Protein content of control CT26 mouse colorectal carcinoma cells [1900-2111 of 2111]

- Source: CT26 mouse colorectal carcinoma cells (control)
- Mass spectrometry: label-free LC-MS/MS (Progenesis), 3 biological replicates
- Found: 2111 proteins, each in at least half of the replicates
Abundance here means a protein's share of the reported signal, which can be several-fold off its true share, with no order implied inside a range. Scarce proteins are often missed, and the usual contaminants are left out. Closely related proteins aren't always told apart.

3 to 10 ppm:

| Gene name | Protein name |
| --- | --- |
| Abi1 | Abl interactor 1 |
| Acaa1b/Acaa1a | 3-ketoacyl-CoA thiolase B, peroxisomal |
| Acadsb | Short/branched chain specific acyl-CoA dehydrogenase, mitochondrial |
| Acy1 | Aminoacylase-1 |
| Adnp | Activity-dependent neuroprotector homeobox protein |
| Ahctf1 | Protein ELYS |
| Ahnak2 | Protein Ahnak2 |
| Aim1 | Aurora kinase B |
| Apol9a | Apol9a protein |
| Appl1 | DCC-interacting protein 13-alpha |
| Arfgap1 | ADP-ribosylation factor GTPase-activating protein 1 |
| Atg7 | Ubiquitin-like modifier-activating enzyme ATG7 |
| Atp6v1c1 | V-type proton ATPase subunit C 1 |
| Casp1 | Caspase-1 |
| Ccdc124 | Coiled-coil domain-containing protein 124 |
| Cdk11b | Cyclin-dependent kinase 11B |
| Cert1 | Ceramide transfer protein |
| Champ1 | Chromosome alignment-maintaining phosphoprotein 1 |
| Cnot11 | CCR4-NOT transcription complex subunit 11 |
| Coasy | Bifunctional coenzyme A synthase |
| Coq9 | Ubiquinone biosynthesis protein COQ9, mitochondrial |
| Csnk1a1 | Casein kinase I isoform alpha |
| Cstf1 | Cleavage stimulation factor subunit 1 |
| Ctnnbl1 | Beta-catenin-like protein 1 |
| Cux1 | Homeobox protein cut-like 1 |
| Dap3 | Small ribosomal subunit protein mS29 |
| Dctn4 | Dynactin subunit 4 |
| Dhrs7b | Dehydrogenase/reductase SDR family member 7B |
| Dnaaf5 | Dynein axonemal assembly factor 5 |
| Dohh | Deoxyhypusine hydroxylase |
| Dsp | Desmoplakin |
| Dusp9 | Dual specificity phosphatase 9 |
| Efl1 | Elongation factor-like GTPase 1 |
| Eif2b3 | Protein Eif2b3 |
| Elmo2 | Engulfment and cell motility protein 2 |
| Elp2 | Elongator complex protein 2 |
| Exoc4 | Exocyst complex component 4 |
| Fhip2a | FHF complex subunit HOOK interacting protein 2A |
| Gabpa | GA-binding protein alpha chain |
| Git1/Git2 | ARF GTPase-activating protein GIT1 |
| Grhpr | Glyoxylate reductase/hydroxypyruvate reductase |
| Gusb | Beta-glucuronidase |
| Hgs | Hepatocyte growth factor-regulated tyrosine kinase substrate |
| Hint2 | Adenosine 5'-monophosphoramidase HINT2 |
| Hnrnph3 | MCG11326, isoform CRA_a |
| Hpf1 | Histone PARylation factor 1 |
| Hsd17b11/Hsd17b13 | Estradiol 17-beta-dehydrogenase 11 |
| Hsd17b8 | (3R)-3-hydroxyacyl-CoA dehydrogenase |
| Hspa1l | Heat shock 70 kDa protein 1-like |
| Ifrd1 | Interferon-related developmental regulator 1 |
| Ints4 | Integrator complex subunit 4 |
| Ist1 | IST1 homolog |
| Kif20a | Kinesin-like protein KIF20A |
| Klhdc4 | Kelch domain-containing protein 4 |
| Llph | Protein LLP homolog |
| Lrrc40 | Leucine-rich repeat-containing protein 40 |
| Lss | Lanosterol synthase |
| Luzp1 | Leucine zipper protein 1 |
| Ly75 | Lymphocyte antigen 75 |
| Mapk14 | Mitogen-activated protein kinase 14 |
| Mbd3 | Methyl-CpG-binding domain protein 3 |
| Mdn1 | Protein Mdn1 |
| Micos13 | MICOS complex subunit MIC13 |
| Mon2 | Protein MON2 homolog |
| Mov10 | Putative helicase MOV-10 |
| Mrpl1 | Large ribosomal subunit protein uL1m |
| Mrpl10 | Large ribosomal subunit protein uL10m |
| Mrpl15 | Large ribosomal subunit protein uL15m |
| Mrpl48 | Large ribosomal subunit protein mL48 |
| Msto1 | Protein misato homolog 1 |
| Mtch1 | Mitochondrial carrier homolog 1 |
| Myo18a | Unconventional myosin-XVIIIa |
| Myo5a | Unconventional myosin-Va |
| Myo9b | Unconventional myosin-IXb |
| Naxd | ATP-dependent (S)-NAD(P)H-hydrate dehydratase |
| Nceh1 | Neutral cholesterol ester hydrolase 1 |
| Nherf1 | Na(+)/H(+) exchange regulatory cofactor NHE-RF1 |
| Nit2 | Omega-amidase NIT2 |
| Nol9 | Polynucleotide 5'-hydroxyl-kinase NOL9 |
| Nploc4 | Nuclear protein localization protein 4 homolog |
| Nsun5 | 28S rRNA (cytosine-C(5))-methyltransferase |
| Nt5c | 5'(3')-deoxyribonucleotidase, cytosolic type |
| Nup85 | Nuclear pore complex protein Nup85 |
| Opa1 | Dynamin-like GTPase OPA1, mitochondrial |
| Osbpl3 | Oxysterol-binding protein-related protein 3 |
| Otud4 | OTU domain-containing protein 4 |
| Oxr1 | Oxidation resistance protein 1 |
| P3h3 | Prolyl 3-hydroxylase 3 |
| Parp9 | Protein mono-ADP-ribosyltransferase PARP9 |
| Parvb | Beta-parvin |
| Pcid2 | PCI domain-containing protein 2 |
| Pdcd2 | Programmed cell death protein 2 |
| Pgp | Glycerol-3-phosphate phosphatase |
| Plbd2 | Putative phospholipase B-like 2 |
| Polr1b | DNA-directed RNA polymerase I subunit RPA2 |
| Polr2a | DNA-directed RNA polymerase II subunit RPB1 |
| Ppp1r2 | Protein phosphatase inhibitor 2 |
| Ppp6r1 | Serine/threonine-protein phosphatase 6 regulatory subunit 1 |
| Prim2 | DNA primase large subunit |
| Prkag1 | 5'-AMP-activated protein kinase subunit gamma-1 |
| Prpsap2 | Phosphoribosyl pyrophosphate synthase-associated protein 2 |
| Ptbp3 | Polypyrimidine tract-binding protein 3 |
| Ptpmt1 | Phosphatidylglycerophosphatase and protein-tyrosine phosphatase 1 |
| Rabggta | Geranylgeranyl transferase type-2 subunit alpha |
| Rad21/Rad21l1 | Double-strand-break repair protein rad21 homolog |
| Rad50 | DNA repair protein RAD50 |
| Rbm19 | Probable RNA-binding protein 19 |
| Rbm26 | RNA-binding protein 26 |
| Rbms2 | RNA-binding motif, single-stranded-interacting protein 2 |
| Rigi | Antiviral innate immune response receptor RIG-I |
| Rin1 | Ras and Rab interactor 1 |
| Rnf20 | E3 ubiquitin-protein ligase BRE1A |
| Rpe | Ribulose-phosphate 3-epimerase |
| Rps6ka3 | Ribosomal protein S6 kinase alpha-3 |
| Rragc | Ras-related GTP-binding protein C |
| Rrp8 | Ribosomal RNA-processing protein 8 |
| Rwdd1 | RWD domain-containing protein 1 |
| Sec11a | Signal peptidase complex catalytic subunit SEC11A |
| Septin10 | Septin-10 |
| Sh3bp1 | SH3 domain-binding protein 1 |
| Slc1a4 | Neutral amino acid transporter A |
| Slc35a4 | Probable UDP-sugar transporter protein SLC35A4 |
| Sms | Spermine synthase |
| Snx4 | Sorting nexin-4 |
| Spry4 | Protein sprouty homolog 4 |
| Stag2/Stag1 | Cohesin subunit SA-2 |
| Stn1 | CST complex subunit STN1 |
| Strn | Striatin |
| Strn4 | Striatin-4 |
| Stt3b | Dolichyl-diphosphooligosaccharide--protein glycosyltransferase subunit STT3B |
| Supt4h1b/Supt4h1a | Transcription elongation factor SPT4-B |
| Tap1 | Antigen peptide transporter 1 |
| Tars2 | Threonine--tRNA ligase, mitochondrial |
| Tex10 | Testis-expressed protein 10 |
| Thoc2 | THO complex subunit 2 |
| Tkfc | Triokinase/FMN cyclase |
| Tmem11 | Transmembrane protein 11, mitochondrial |
| Tmx2 | Thioredoxin-related transmembrane protein 2 |
| Trappc5 | Trafficking protein particle complex subunit 5 |
| Trim16 | Tripartite motif-containing protein 16 |
| Trim25 | E3 ubiquitin/ISG15 ligase TRIM25 |
| Triobp | TRIO and F-actin-binding protein |
| Trip10 | Cdc42-interacting protein 4 |
| Trmt1 | tRNA (guanine(26)-N(2))-dimethyltransferase |
| Ube3c | Ubiquitin-protein ligase E3C |
| Ube4b | Ubiquitin conjugation factor E4 B |
| Ublcp1 | Ubiquitin-like domain-containing CTD phosphatase 1 |
| Uevld | Ubiquitin-conjugating enzyme E2 variant 3 |
| Unc45a | Protein unc-45 homolog A |
| Urod | Uroporphyrinogen decarboxylase |
| Utp25 | U3 small nucleolar RNA-associated protein 25 homolog |
| Utp6 | U3 small nucleolar RNA-associated protein 6 homolog |
| Vps36 | Vacuolar protein-sorting-associated protein 36 |
| Washc5 | WASH complex subunit 5 |
| Wbp11 | WW domain-binding protein 11 |
| Wdr26 | WD repeat-containing protein 26 |
| Wdr74 | WD repeat-containing protein 74 |
| Xab2 | Pre-mRNA-splicing factor SYF1 |
| Ylpm1 | YLP motif-containing protein 1 |
| Zc3h4 | Zinc finger CCCH domain-containing protein 4 |

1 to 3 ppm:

| Gene | Name |
| --- | --- |
| Abcb7 | Iron-sulfur clusters transporter ABCB7, mitochondrial |
| Agap1/Agap3 | Arf-GAP with GTPase, ANK repeat and PH domain-containing protein 1 |
| Anxa8 | Annexin A8 |
| Atxn7l3b | Ataxin-7-like protein 3B |
| Baz1a | Bromodomain adjacent to zinc finger domain protein 1A |
| Bid | BH3-interacting domain death agonist |
| Camk2g/Camk2b | Calcium/calmodulin-dependent protein kinase type II subunit gamma |
| Cdk5 | Cyclin-dependent kinase 5 |
| Cops7b | COP9 signalosome complex subunit 7b |
| Ctdp1 | RNA polymerase II subunit A C-terminal domain phosphatase |
| Ddx50 | ATP-dependent RNA helicase DDX50 |
| Derl1 | Derlin-1 |
| Dglucy | D-glutamate cyclase, mitochondrial |
| Fads2 | Acyl-CoA 6-desaturase |
| Gnaq | Guanine nucleotide-binding protein G(q) subunit alpha |
| Gtse1 | G2 and S phase-expressed protein 1 |
| Helz2 | 3'-5' exoribonuclease HELZ2 |
| Ilkap | Integrin-linked kinase-associated serine/threonine phosphatase 2C |
| Incenp | Inner centromere protein |
| Ints6 | Integrator complex subunit 6 |
| Irs1 | Insulin receptor substrate 1 |
| Jup | Junction plakoglobin |
| Kif22 | Kinesin-like protein KIF22 |
| Kirrel1 | Kin of IRRE-like protein 1 |
| Lgals3bp | Galectin-3-binding protein |
| Ltn1 | E3 ubiquitin-protein ligase listerin |
| Mia3 | Transport and Golgi organization protein 1 homolog |
| Mtnd5 | NADH-ubiquinone oxidoreductase chain 5 |
| Mzt2 | Mitotic-spindle organizing protein 2 |
| Ncoa5 | Nuclear receptor coactivator 5 |
| Nosip | Nitric oxide synthase-interacting protein |
| Nuf2 | Kinetochore protein Nuf2 |
| Nup188 | Nucleoporin NUP188 |
| Pex5 | Peroxisomal targeting signal 1 receptor |
| Pi4k2a | Phosphatidylinositol 4-kinase type 2-alpha |
| Pigs | GPI-anchor transamidase component PIGS |
| Ptgr2 | Prostaglandin reductase 2 |
| Sccpdh | Saccharopine dehydrogenase-like oxidoreductase |
| Scp2 | Sterol carrier protein 2 |
| Sec24a | Protein transport protein Sec24A |
| Smarcad1 | SWI/SNF-related matrix-associated actin-dependent regulator of chromatin subfamily A containing DEAD/H box 1 |
| Tbk1 | Serine/threonine-protein kinase TBK1 |
| Tnpo2 | Transportin-2 |
| Trim56 | E3 ubiquitin-protein ligase TRIM56 |
| Trmt61a | tRNA (adenine(58)-N(1))-methyltransferase catalytic subunit TRMT61A |
| Vps45 | Vacuolar protein sorting-associated protein 45 |

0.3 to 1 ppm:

| Symbol | Protein |
| --- | --- |
| Ppp6r3 | Serine/threonine-protein phosphatase 6 regulatory subunit 3 |
| Rab4b | Ras-related protein Rab-4B |
| Suz12 | Polycomb protein Suz12 |
| Tbce | Tubulin-specific chaperone E |
| Ubr5 | E3 ubiquitin-protein ligase UBR5 |
| Utrn | Protein Utrn |